**SYN8 Syntaxin-8, Saccharomyces cerevisiae**

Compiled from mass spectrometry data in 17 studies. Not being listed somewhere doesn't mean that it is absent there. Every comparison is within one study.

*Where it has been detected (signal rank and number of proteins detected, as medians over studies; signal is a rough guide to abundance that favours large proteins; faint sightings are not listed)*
  cultured cells: no. 2500 of 4000 (12 studies, middle half 2000 to 2700)

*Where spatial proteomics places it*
  cytosol (UniProt gives endosome membrane): yeast cells

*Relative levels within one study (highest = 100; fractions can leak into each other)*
  fractions of cultured cells: carbonate-washed membranes 100, crude membranes 48, ER membranes, Rtn1 immunoisolation 38, whole 18

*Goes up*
  prior heat shock vs no heat shock, 1 h glucose starvation [haploid Saccharomyces cerevisiae cells grown in SCD medium]: 1.7x (n=4)
  vps1 deletion vs wild type [vacuoles isolated from Saccharomyces cerevisiae cells]: 7.4x (n=3)

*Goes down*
  replicatively aged vs young cells, both under caloric restriction [whole-cell extracts of Saccharomyces cerevisiae cells sorted by replicative age]: 33x (n=3)
  oleate vs glucose as carbon source [whole cells of Saccharomyces cerevisiae strain BY4741]: 1.7x (n=4)